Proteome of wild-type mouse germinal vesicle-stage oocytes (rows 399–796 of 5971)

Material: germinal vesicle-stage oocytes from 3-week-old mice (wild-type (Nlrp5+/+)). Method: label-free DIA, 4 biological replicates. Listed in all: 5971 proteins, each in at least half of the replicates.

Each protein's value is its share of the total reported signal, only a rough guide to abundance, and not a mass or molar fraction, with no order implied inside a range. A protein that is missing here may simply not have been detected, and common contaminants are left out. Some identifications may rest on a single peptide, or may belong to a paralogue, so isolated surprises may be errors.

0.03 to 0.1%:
  Acaa1a – 3-ketoacyl-CoA thiolase A, peroxisomal
  Acads – Short-chain specific acyl-CoA dehydrogenase, mitochondrial
  Actr2 – Actin-related protein 2
  Actr3 – Actin-related protein 3
  Adsl – Adenylosuccinate lyase
  Akap12 – A-kinase anchor protein 12
  Ap1m1 – AP-1 complex subunit mu-1
  Asz1 – Ankyrin repeat, SAM and basic leucine zipper domain-containing protein 1
  Atg16l1 – Autophagy-related protein 16-1
  Atg5 – Autophagy protein 5
  Atp5me – ATP synthase F(0) complex subunit e, mitochondrial
  Atp5pb – ATP synthase peripheral stalk subunit b, mitochondrial
  Atp6v1b2 – V-type proton ATPase subunit B, brain isoform
  Atp6v1h – V-type proton ATPase subunit H
  Blmh – Bleomycin hydrolase
  Cab39 – Calcium-binding protein 39
  Capzb – F-actin-capping protein subunit beta
  Cars1 – Cysteine--tRNA ligase, cytoplasmic
  Cdc42 – Cell division control protein 42 homolog
  Chchd2 – Coiled-coil-helix-coiled-coil-helix domain-containing protein 2
  Chchd6 – MICOS complex subunit Mic25
  Cmas – N-acylneuraminate cytidylyltransferase
  Cops2 – COP9 signalosome complex subunit 2
  Cops4 – COP9 signalosome complex subunit 4
  Cops5 – COP9 signalosome complex subunit 5
  Cox7c – Cytochrome c oxidase subunit 7C, mitochondrial
  Cpt2 – Carnitine O-palmitoyltransferase 2, mitochondrial
  Cse1l – Exportin-2
  Dars1 – Aspartate--tRNA ligase, cytoplasmic
  Dlat – Dihydrolipoyllysine-residue acetyltransferase component of pyruvate dehydrogenase complex, mitochondrial
  Dnaja4 – DnaJ homolog subfamily A member 4
  Echs1 – Enoyl-CoA hydratase, mitochondrial
  Eci1 – Enoyl-CoA delta isomerase 1, mitochondrial
  Ehd1 – EH domain-containing protein 1
  Eif2s1 – Eukaryotic translation initiation factor 2 subunit 1
  Eif3b – Eukaryotic translation initiation factor 3 subunit B
  Eif3l – Eukaryotic translation initiation factor 3 subunit L
  Eif4b – Eukaryotic translation initiation factor 4B
  Eif5a – Eukaryotic translation initiation factor 5A-1
  Elp2 – Elongator complex protein 2
  Epb41l2 – Band 4.1-like protein 2
  Eprs1 – Bifunctional glutamate/proline--tRNA ligase
  Etfa – Electron transfer flavoprotein subunit alpha, mitochondrial
  Exoc5 – Exocyst complex component 5
  Fdft1 – Squalene synthase
  Fh – Fumarate hydratase, mitochondrial
  Fkbp4 – Peptidyl-prolyl cis-trans isomerase FKBP4
  Flna – Filamin-A
  Flnb – Filamin-B
  Fmnl3 – Formin-like protein 3
  Fscn1 – Fascin
  G3bp2 – Ras GTPase-activating protein-binding protein 2
  Gatd3 – Glutamine amidotransferase-like class 1 domain-containing protein 3, mitochondrial
  Gbe1 – 1,4-alpha-glucan-branching enzyme
  Glrx – Glutaredoxin-1
  Glud1 – Glutamate dehydrogenase 1, mitochondrial
  Gsta4 – Glutathione S-transferase A4
  Gys1 – Glycogen [starch] synthase, muscle
  Hars1 – Histidine--tRNA ligase, cytoplasmic
  Hdlbp – Vigilin
  Hnrnpc – Heterogeneous nuclear ribonucleoproteins C1/C2
  Hnrnpm – Heterogeneous nuclear ribonucleoprotein M
  Hspa2 – Heat shock-related 70 kDa protein 2
  Hspa4l – Heat shock 70 kDa protein 4L
  Impdh2 – Inosine-5'-monophosphate dehydrogenase 2
  Iqgap1 – Ras GTPase-activating-like protein IQGAP1
  Itsn2 – Intersectin-2
  Khdc1a/Khdc1c – KH homology domain-containing protein 1A
  Kif2a – Kinesin-like protein KIF2A
  Laptm4b – Lysosomal-associated transmembrane protein 4B
  Lars2 – Probable leucine--tRNA ligase, mitochondrial
  Lmnb1 – Lamin-B1
  Lyz1 – Lysozyme C-1
  Mapk3 – Mitogen-activated protein kinase 3
  Mecr – Enoyl-[acyl-carrier-protein] reductase, mitochondrial
  Mgst3 – Glutathione S-transferase 3, mitochondrial
  Mia3 – Transport and Golgi organization protein 1 homolog
  Mthfd1 – C-1-tetrahydrofolate synthase, cytoplasmic
  Myh11 – Myosin-11
  Myo1b – Unconventional myosin-Ib
  Naa50 – N-alpha-acetyltransferase 50
  Nceh1 – Neutral cholesterol ester hydrolase 1
  Nck1 – SH2/SH3 adapter protein Nck1
  Ncl – Nucleolin
  Nipsnap1 – Protein NipSnap homolog 1
  Nlrp4e – NACHT, LRR and PYD domains-containing protein 4E
  Npepps – Puromycin-sensitive aminopeptidase
  Nrdc – Nardilysin
  Nsfl1c – NSFL1 cofactor p47
  Nup188 – Nucleoporin NUP188
  Nup93 – Nuclear pore complex protein Nup93
  Opa1 – Dynamin-like GTPase OPA1, mitochondrial
  Osbpl8 – Oxysterol-binding protein-related protein 8
  Paip1 – Polyadenylate-binding protein-interacting protein 1
  Patl2 – Protein PAT1 homolog 2
  Pc – Pyruvate carboxylase, mitochondrial
  Pdxdc1 – Pyridoxal-dependent decarboxylase domain-containing protein 1
  Pgap1 – GPI inositol-deacylase
  Ppid – Peptidyl-prolyl cis-trans isomerase D
  Ppp1ca – Serine/threonine-protein phosphatase PP1-alpha catalytic subunit
  Psmb2 – Proteasome subunit beta type-2
  Psmb4 – Proteasome subunit beta type-4
  Psmb7 – Proteasome subunit beta type-7
  Psmc4 – 26S proteasome regulatory subunit 6B
  Psmd14 – 26S proteasome non-ATPase regulatory subunit 14
  Psmd2 – 26S proteasome non-ATPase regulatory subunit 2
  Puf60 – Poly(U)-binding-splicing factor PUF60
  Rab4a – Ras-related protein Rab-4A
  Rab5c – Ras-related protein Rab-5C
  Rcc2 – Protein RCC2
  Rpl14 – Large ribosomal subunit protein eL14
  Rpl23a – Large ribosomal subunit protein uL23
  Rpl27a – Large ribosomal subunit protein uL15
  Rpl4 – Large ribosomal subunit protein uL4
  Rpn2 – Dolichyl-diphosphooligosaccharide--protein glycosyltransferase subunit 2
  Rps10 – Small ribosomal subunit protein eS10
  Rps12 – Small ribosomal subunit protein eS12
  Rps8 – Small ribosomal subunit protein eS8
  Rtcb – RNA-splicing ligase RtcB homolog
  Ruvbl1 – RuvB-like 1
  Sacm1l – Phosphatidylinositol-3-phosphatase SAC1
  Sar1a – Small COPII coat GTPase SAR1A
  Sars1 – Serine--tRNA ligase, cytoplasmic
  Sec61a1 – Protein transport protein Sec61 subunit alpha isoform 1
  Slc30a3 – Probable proton-coupled zinc antiporter SLC30A3
  Snd1 – Staphylococcal nuclease domain-containing protein 1
  Srp54 – Signal recognition particle subunit SRP54
  Tm9sf4 – Transmembrane 9 superfamily member 4
  Tmed2 – Transmembrane emp24 domain-containing protein 2
  Tpi1 – Triosephosphate isomerase
  Ttll12 – Tubulin--tyrosine ligase-like protein 12
  Txnl1 – Thioredoxin-like protein 1
  Ube2m – NEDD8-conjugating enzyme Ubc12
  Ubfd1 – Ubiquitin domain-containing protein UBFD1
  Ubr4 – E3 ubiquitin-protein ligase UBR4
  Ugt8 – 2-hydroxyacylsphingosine 1-beta-galactosyltransferase
  Uqcrc2 – Cytochrome b-c1 complex subunit 2, mitochondrial
  Usp15 – Ubiquitin carboxyl-terminal hydrolase 15
  Usp5 – Ubiquitin carboxyl-terminal hydrolase 5
  Usp7 – Ubiquitin carboxyl-terminal hydrolase 7
  Vac14 – Protein VAC14 homolog
  Vamp7 – Vesicle-associated membrane protein 7
  Vma21 – Vacuolar ATPase assembly integral membrane protein Vma21
  Vps4a – Vacuolar protein sorting-associated protein 4A
  Wdr62 – WD repeat-containing protein 62
  Wipi2 – WD repeat domain phosphoinositide-interacting protein 2
  Xrcc5 – X-ray repair cross-complementing protein 5

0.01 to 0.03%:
  Aaas – Aladin
  Abcf3 – ATP-binding cassette sub-family F member 3
  Acaa2 – 3-ketoacyl-CoA thiolase, mitochondrial
  Acadsb – Short/branched chain specific acyl-CoA dehydrogenase, mitochondrial
  Acbd3 – Golgi resident protein GCP60
  Aco1 – Cytoplasmic aconitate hydratase
  Acsf2 – Medium-chain acyl-CoA ligase ACSF2, mitochondrial
  Acta2 – Actin, aortic smooth muscle
  Adam10 – Disintegrin and metalloproteinase domain-containing protein 10
  Afg3l2 – Mitochondrial inner membrane m-AAA protease component AFG3L2
  Aimp1 – Aminoacyl tRNA synthase complex-interacting multifunctional protein 1
  Akap1 – A-kinase anchor protein 1, mitochondrial
  Anxa5 – Annexin A5
  Ap2a1 – AP-2 complex subunit alpha-1
  Ap2m1 – AP-2 complex subunit mu
  Apoo – MICOS complex subunit Mic26
  Arf6 – ADP-ribosylation factor 6
  Arhgdia – Rho GDP-dissociation inhibitor 1
  Arl6ip1 – ADP-ribosylation factor-like protein 6-interacting protein 1
  Armc8 – Armadillo repeat-containing protein 8
  Atad1 – Outer mitochondrial transmembrane helix translocase
  Atic – Bifunctional purine biosynthesis protein ATIC
  Atl1 – Atlastin-1
  Atp2c1 – Calcium-transporting ATPase type 2C member 1
  Atp5mf – ATP synthase F(0) complex subunit f, mitochondrial
  Atp6v0d1 – V-type proton ATPase subunit d 1
  Bag6 – Large proline-rich protein BAG6
  Birc6 – Dual E2 ubiquitin-conjugating enzyme/E3 ubiquitin-protein ligase BIRC6
  Bscl2 – Seipin
  Bzw1 – eIF5-mimic protein 2
  Cab39l – Calcium-binding protein 39-like
  Cap1 – Adenylyl cyclase-associated protein 1
  Cbr4 – 3-oxoacyl-[acyl-carrier-protein] reductase
  Ccdc6 – Coiled-coil domain-containing protein 6
  Ces1c – Carboxylesterase 1C
  Chdh – Choline dehydrogenase, mitochondrial
  Ckap5 – Cytoskeleton-associated protein 5
  Clybl – Citramalyl-CoA lyase, mitochondrial
  Cndp2 – Cytosolic non-specific dipeptidase
  Cog3 – Conserved oligomeric Golgi complex subunit 3
  Cope – Coatomer subunit epsilon
  Copg1 – Coatomer subunit gamma-1
  Copz1 – Coatomer subunit zeta-1
  Cpa1 – Carboxypeptidase A1
  Crym – Ketimine reductase mu-crystallin
  Ctps2 – CTP synthase 2
  Ctsd – Cathepsin D
  Cttn – Src substrate cortactin
  Cyp20a1 – Cytochrome P450 20A1
  Dad1 – Dolichyl-diphosphooligosaccharide--protein glycosyltransferase subunit DAD1
  Dazap1 – DAZ-associated protein 1
  Ddi2 – Protein DDI1 homolog 2
  Ddx39b – Spliceosome RNA helicase Ddx39b
  Dhfr – Dihydrofolate reductase
  Dlgap4 – Disks large-associated protein 4
  Dnajb11 – DnaJ homolog subfamily B member 11
  Dnajc3 – DnaJ homolog subfamily C member 3
  Dnm2 – Dynamin-2
  Dnpep – Aspartyl aminopeptidase
  Dsp – Desmoplakin
  Dync1li1 – Cytoplasmic dynein 1 light intermediate chain 1
  Dynll1/Dynll2 – Dynein light chain 1, cytoplasmic
  Eef2k – Eukaryotic elongation factor 2 kinase
  Eif2s2 – Eukaryotic translation initiation factor 2 subunit 2
  Eif2s3x – Eukaryotic translation initiation factor 2 subunit 3, X-linked
  Eif3c – Eukaryotic translation initiation factor 3 subunit C
  Eif4e – Eukaryotic translation initiation factor 4E
  Eif4g1 – Eukaryotic translation initiation factor 4 gamma 1
  Eif5 – Eukaryotic translation initiation factor 5
  Esd – S-formylglutathione hydrolase
  Esyt1 – Extended synaptotagmin-1
  Etf1 – Eukaryotic peptide chain release factor subunit 1
  Fbl – rRNA 2'-O-methyltransferase fibrillarin
  Fip1l1 – Pre-mRNA 3'-end-processing factor FIP1
  Fis1 – Mitochondrial fission 1 protein
  Gcat – 2-amino-3-ketobutyrate coenzyme A ligase, mitochondrial
  Gdi1 – Rab GDP dissociation inhibitor alpha
  Gk – Glycerol kinase
  Glmn – Glomulin
  Gna11 – Guanine nucleotide-binding protein subunit alpha-11
  Gstm2 – Glutathione S-transferase Mu 2
  Hdac2 – Histone deacetylase 2
  Hint1 – Adenosine 5'-monophosphoramidase HINT1
  Hmgcs2 – Hydroxymethylglutaryl-CoA synthase, mitochondrial
  Hnrnpd – Heterogeneous nuclear ribonucleoprotein D0
  Hnrnph1 – Heterogeneous nuclear ribonucleoprotein H
  Hnrnpl – Heterogeneous nuclear ribonucleoprotein L
  Hnrnpu – Heterogeneous nuclear ribonucleoprotein U
  Hnrnpul2 – Heterogeneous nuclear ribonucleoprotein U-like protein 2
  Hsd3b1 – 3 beta-hydroxysteroid dehydrogenase/Delta 5-->4-isomerase type 1
  Hsdl2 – Hydroxysteroid dehydrogenase-like protein 2
  Hspa1b/Hspa1a – Heat shock 70 kDa protein 1B
  Htt – Huntingtin
  Huwe1 – E3 ubiquitin-protein ligase HUWE1
  Idh3g – Isocitrate dehydrogenase [NAD] subunit gamma 1, mitochondrial
  Igbp1 – Immunoglobulin-binding protein 1
  Ipo9 – Importin-9
  Ist1 – IST1 homolog
  Itgb5 – Integrin beta-5
  Katnb1 – Katanin p80 WD40 repeat-containing subunit B1
  Kbtbd8 – Kelch repeat and BTB domain-containing protein 8
  Kdm1b – Lysine-specific histone demethylase 1B
  Kit – Mast/stem cell growth factor receptor Kit
  Kpna6 – Importin subunit alpha-7
  Krt8 – Keratin, type II cytoskeletal 8
  Ktn1 – Kinectin
  Ldha – L-lactate dehydrogenase A chain
  Letm1 – Mitochondrial proton/calcium exchanger protein
  Lman1 – Protein ERGIC-53
  Lman2 – Vesicular integral-membrane protein VIP36
  Lpcat1 – Lysophosphatidylcholine acyltransferase 1
  Lpin2 – Phosphatidate phosphatase LPIN2
  Lrrc59 – Leucine-rich repeat-containing protein 59
  Lsm14a – Protein LSM14 homolog A
  Lsm6 – U6 snRNA-associated Sm-like protein LSm6
  Lypla1 – Acyl-protein thioesterase 1
  Mad2l1 – Mitotic spindle assembly checkpoint protein MAD2A
  Map2k4 – Dual specificity mitogen-activated protein kinase kinase 4
  Mapk1 – Mitogen-activated protein kinase 1
  Micu2 – Calcium uptake protein 2, mitochondrial
  Mif – Macrophage migration inhibitory factor
  Mtco1 – Cytochrome c oxidase subunit 1
  Myl6 – Myosin light polypeptide 6
  Myo5b – Unconventional myosin-Vb
  Naa16 – N-alpha-acetyltransferase 16, NatA auxiliary subunit
  Naalad2 – N-acetylated-alpha-linked acidic dipeptidase 2
  Nadk2 – NAD kinase 2, mitochondrial
  Napa – Alpha-soluble NSF attachment protein
  Nasp – Nuclear autoantigenic sperm protein
  Ndufa13 – NADH dehydrogenase [ubiquinone] 1 alpha subcomplex subunit 13
  Ndufa9 – NADH dehydrogenase [ubiquinone] 1 alpha subcomplex subunit 9, mitochondrial
  Ndufb10 – NADH dehydrogenase [ubiquinone] 1 beta subcomplex subunit 10
  Ndufs2 – NADH dehydrogenase [ubiquinone] iron-sulfur protein 2, mitochondrial
  Ndufv1 – NADH dehydrogenase [ubiquinone] flavoprotein 1, mitochondrial
  Necap2 – Adaptin ear-binding coat-associated protein 2
  Nif3l1 – NIF3-like protein 1
  Nlrp9a – NACHT, LRR and PYD domains-containing protein 9A
  Nt5c2 – Cytosolic purine 5'-nucleotidase
  Nudt7 – Peroxisomal coenzyme A diphosphatase NUDT7
  Oas1d – Inactive 2'-5'-oligoadenylate synthase 1D
  Oat – Ornithine aminotransferase, mitochondrial
  Ola1 – Obg-like ATPase 1
  Pa2g4 – Proliferation-associated protein 2G4
  Pafah1b1 – Platelet-activating factor acetylhydrolase IB subunit beta
  Paics – Bifunctional phosphoribosylaminoimidazole carboxylase/phosphoribosylaminoimidazole succinocarboxamide synthetase
  Pak1 – Serine/threonine-protein kinase PAK 1
  Parp1 – Poly [ADP-ribose] polymerase 1
  Pcca – Propionyl-CoA carboxylase alpha chain, mitochondrial
  Pcna – Proliferating cell nuclear antigen
  Pdhb – Pyruvate dehydrogenase E1 component subunit beta, mitochondrial
  Pdlim2 – PDZ and LIM domain protein 2
  Pepd – Xaa-Pro dipeptidase
  Pgam5 – Serine/threonine-protein phosphatase PGAM5, mitochondrial
  Pik3r1 – Phosphatidylinositol 3-kinase regulatory subunit alpha
  Pithd1 – PITH domain-containing protein 1
  Pitrm1 – Presequence protease, mitochondrial
  Plxnb2 – Plexin-B2
  Por – NADPH--cytochrome P450 reductase
  Ppp1r7 – Protein phosphatase 1 regulatory subunit 7
  Ppp4r1 – Serine/threonine-protein phosphatase 4 regulatory subunit 1
  Prdx4 – Peroxiredoxin-4
  Prdx6 – Peroxiredoxin-6
  Psma5 – Proteasome subunit alpha type-5
  Psma7 – Proteasome subunit alpha type-7
  Psmb1 – Proteasome subunit beta type-1
  Psmc5 – 26S proteasome regulatory subunit 8
  Psmd1 – 26S proteasome non-ATPase regulatory subunit 1
  Psmd12 – 26S proteasome non-ATPase regulatory subunit 12
  Psmd13 – 26S proteasome non-ATPase regulatory subunit 13
  Psmd3 – 26S proteasome non-ATPase regulatory subunit 3
  Psmf1 – Proteasome inhibitor PI31 subunit
  Ptpa – Serine/threonine-protein phosphatase 2A activator
  Ptpn11 – Tyrosine-protein phosphatase non-receptor type 11
  Pygb – Glycogen phosphorylase, brain form
  Rab18 – Ras-related protein Rab-18
  Rab6a – Ras-related protein Rab-6A
  Rap1b – Ras-related protein Rap-1b
  Rhot1 – Mitochondrial Rho GTPase 1
  Rhot2 – Mitochondrial Rho GTPase 2
  Rpa1 – Replication protein A 70 kDa DNA-binding subunit
  Rpl12 – Large ribosomal subunit protein uL11
  Rpl13a – Large ribosomal subunit protein uL13
  Rpl17 – Large ribosomal subunit protein uL22
  Rpl18 – Large ribosomal subunit protein eL18
  Rpl26 – Large ribosomal subunit protein uL24
  Rpl27 – Large ribosomal subunit protein eL27
  Rpl28 – Large ribosomal subunit protein eL28
  Rpl30 – Large ribosomal subunit protein eL30
  Rpl38 – Large ribosomal subunit protein eL38
  Rpl6 – Large ribosomal subunit protein eL6
  Rpl7 – Large ribosomal subunit protein uL30
  Rpl7a – Large ribosomal subunit protein eL8
  Rps13 – Small ribosomal subunit protein uS15
  Rps15a – Small ribosomal subunit protein uS8
  Rps16 – Small ribosomal subunit protein uS9
  Rps18 – Small ribosomal subunit protein uS13
  Rps25 – Small ribosomal subunit protein eS25
  Rps28 – Small ribosomal subunit protein eS28
  Rps6ka1 – Ribosomal protein S6 kinase alpha-1
  Rrm2 – Ribonucleoside-diphosphate reductase subunit M2
  Rtn4 – Reticulon-4
  Ruvbl2 – RuvB-like 2
  Sae1 – SUMO-activating enzyme subunit 1
  Samm50 – Sorting and assembly machinery component 50 homolog
  Scfd1 – Sec1 family domain-containing protein 1
  Sec61b – Protein transport protein Sec61 subunit beta
  Septin7 – Septin-7
  Serpinb6 – Serpin B6
  Sh3bgrl3 – SH3 domain-binding glutamic acid-rich-like protein 3
  Sh3glb2 – Endophilin-B2
  Ski – Ski oncogene
  Slc3a2 – Amino acid transporter heavy chain SLC3A2
  Slc44a2 – Choline transporter-like protein 2
  Slc7a5 – Large neutral amino acids transporter small subunit 1
  Snx18 – Sorting nexin-18
  Sod2 – Superoxide dismutase [Mn], mitochondrial
  Stoml2 – Stomatin-like protein 2, mitochondrial
  Strap – Serine-threonine kinase receptor-associated protein
  Strn – Striatin
  Strn3 – Striatin-3
  Suclg1 – Succinate--CoA ligase [ADP/GDP-forming] subunit alpha, mitochondrial
  Syngr3 – Synaptogyrin-3
  Tax1bp1 – Tax1-binding protein 1 homolog
  Tbca – Tubulin-specific chaperone A
  Tbcb – Tubulin-folding cofactor B
  Tbcd – Tubulin-specific chaperone D
  Tbk1 – Serine/threonine-protein kinase TBK1
  Tecr – Very-long-chain enoyl-CoA reductase
  Tjp1 – Tight junction protein 1
  Tm9sf3 – Transmembrane 9 superfamily member 3
  Tmed9 – Transmembrane emp24 domain-containing protein 9
  Tmem165 – Putative divalent cation/proton antiporter TMEM165
  Tpmt – Thiopurine S-methyltransferase
  Tpp2 – Tripeptidyl-peptidase 2
  Tpt1 – Translationally-controlled tumor protein
  Tsn – Translin
  Twf1 – Twinfilin-1
  Tyms – Thymidylate synthase
  Ube2g1 – Ubiquitin-conjugating enzyme E2 G1
  Ube3a – Ubiquitin-protein ligase E3A
  Uchl3 – Ubiquitin carboxyl-terminal hydrolase isozyme L3
  Usp2 – Ubiquitin carboxyl-terminal hydrolase 2
  Vbp1 – Prefoldin subunit 3
  Vcl – Vinculin
  Vdac1 – Non-selective voltage-gated ion channel VDAC1
  Wasl – Actin nucleation-promoting factor WASL
  Wdr82 – WD repeat-containing protein 82
  Wnk2 – Serine/threonine-protein kinase WNK2
  Xpo1 – Exportin-1
  Xpo7 – Exportin-7
  Zfand6 – AN1-type zinc finger protein 6